# UBP5 (Ubiquitin carboxyl-terminal hydrolase 5), Arabidopsis thaliana [O22207]

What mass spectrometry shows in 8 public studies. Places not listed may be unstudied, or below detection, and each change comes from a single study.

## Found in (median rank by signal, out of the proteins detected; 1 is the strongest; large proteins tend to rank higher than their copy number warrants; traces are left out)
* seedling [#3500 of 5400 (2 studies, 3400 to 3500)]
* seed [#5300 of 7800 (1 study)]

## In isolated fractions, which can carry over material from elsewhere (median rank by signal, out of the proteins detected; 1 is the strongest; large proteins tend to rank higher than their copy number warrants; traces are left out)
* seed, monosomes [#1600 of 5900 (1 study)]

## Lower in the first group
* nitrogen starvation vs control with nitrogen, in atg7 knockout [Arabidopsis thaliana plants]: quantified only in atg7 control (n=4)

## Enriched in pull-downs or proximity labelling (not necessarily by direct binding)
* TRB1-GFP pull-down vs EDS1-GFP background control [anti-GFP pull-downs from nuclei-enriched extracts of leaves of transgenic Arabidopsis thaliana plants]: 20x (n=3)
* TRB3-GFP pull-down vs EDS1-GFP background control [anti-GFP pull-downs from nuclei-enriched extracts of leaves of transgenic Arabidopsis thaliana plants]: 9.2x (n=3)
* nuclear TurboID-YFP-NLS vs wild type, both with 50 µM biotin for 3 h [streptavidin pull-downs from 5-day-old Arabidopsis thaliana seedlings]: 3.5x (n=3)
* AP1 pull-down vs YFP alone [GFP-trap pull-downs from nuclei of Arabidopsis thaliana shoot tissue]: 6.3x (n=3)
* CHR4 pull-down vs YFP alone [GFP-trap pull-downs from nuclei of Arabidopsis thaliana shoot tissue]: 17x (n=3)